**MDH2 – Malate dehydrogenase, mitochondrial, Bos taurus**

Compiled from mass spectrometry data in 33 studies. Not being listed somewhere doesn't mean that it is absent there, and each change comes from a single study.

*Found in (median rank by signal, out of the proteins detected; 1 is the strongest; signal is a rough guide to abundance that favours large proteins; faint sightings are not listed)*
• granulosa cells	#26 of 4100 (1 study)
• cumulus cells	#30 of 2100 (1 study)
• kidney	#64 of 5200 (1 study)
• liver	#27 of 720 (1 study)
• rumen wall	#27 of 560 (1 study)
• 4-6 cell embryo	#47 of 1600 (1 study)
• sperm	#50 of 1700 (3 studies, 45 to 69)
• blastocyst	#62 of 2200 (2 studies, 58 to 66)
• anterior pituitary	#90 of 3800 (1 study)
• embryo	#64 of 1700 (1 study)
• cerebral cortex	#54 of 1200 (1 study)
• 8-12 cell embryo	#63 of 1600 (1 study)
• arcuate nucleus	#110 of 4300 (1 study)
• testis	#130 of 4400 (1 study)
• endometrial epithelial cells	#79 of 1700 (1 study)
• longissimus thoracis muscle	#53 of 600 (1 study)
• corpus luteum	#91 of 1700 (1 study)
• myoblasts	#160 of 4800 (1 study)
• oocytes	#66 of 700 (2 studies, 59 to 74)
• skeletal muscle	#64 of 580 (2 studies, 56 to 73)
• MDBK cells (Bos taurus with Caprine alphaherpesvirus 1)	#170 of 3100 (1 study)
• MDBK cells	#180 of 3100 (1 study)
• rumen epithelium	#320 of 3000 (1 study)
• milk somatic cells	#260 of 1500 (1 study)
• foodcrust	#110 of 230 (1 study)
• submandibular gland	#480 of 3100 (1 study)

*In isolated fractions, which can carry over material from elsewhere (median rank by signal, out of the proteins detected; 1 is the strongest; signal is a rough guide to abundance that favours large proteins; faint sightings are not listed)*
• heart, mitochondria	#5 of 3500 (1 study)
• retinal rod outer segment discs, membranes	#17 of 380 (1 study)
• rod outer segments, membranes	#96 of 2900 (1 study)
• oviduct, decellularized extracellular matrix	#230 of 2500 (1 study)
• ovarian medulla, decellularized extracellular matrix	#230 of 2200 (1 study)
• endometrium, decellularized extracellular matrix	#220 of 1900 (1 study)
• bone, guanidine HCl extract	#130 of 620 (1 study)
• ovarian cortex, decellularized extracellular matrix	#340 of 1900 (1 study)

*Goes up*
• estrous cycle day 8-12 vs day 5-7, in corpus luteum of German Fleckvieh dairy cows: 1.8x (n=8)
• pregnancy month >7 vs month 1-2, in corpus luteum of German Fleckvieh dairy cows: 2.5x (n=8)
• conventional differentiation medium vs undifferentiated myoblasts in myoblast medium, in primary bovine myoblast lines derived from skeletal muscle and expanded in culture: 1.5x (n=2)

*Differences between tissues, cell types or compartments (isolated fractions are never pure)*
• outer cortex region 2 vs inner cortex, in insoluble fraction of lens cortex fiber cells from bovine lenses: 68x higher (n=4)
• ovarian cortex vs ovarian medulla, in Bos taurus decellularized extracellular matrix: 1.8x lower (n=10)